Protein phosphatase 2 (Formerly 2A), regulatory subunit A (PR 65), alpha isoform (ppp2r1a), Xenopus tropicalis

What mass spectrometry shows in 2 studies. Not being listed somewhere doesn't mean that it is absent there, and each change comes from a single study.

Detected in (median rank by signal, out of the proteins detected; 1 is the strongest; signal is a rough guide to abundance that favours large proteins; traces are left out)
toe tip | no. 320 of 2300 (1 study)
back skin | no. 420 of 2100 (1 study)
toe tip with claw | no. 520 of 2100 (1 study)

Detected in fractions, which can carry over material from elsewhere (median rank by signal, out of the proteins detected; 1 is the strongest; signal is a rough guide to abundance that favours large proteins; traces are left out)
skin, stratum corneum | no. 110 of 1200 (1 study)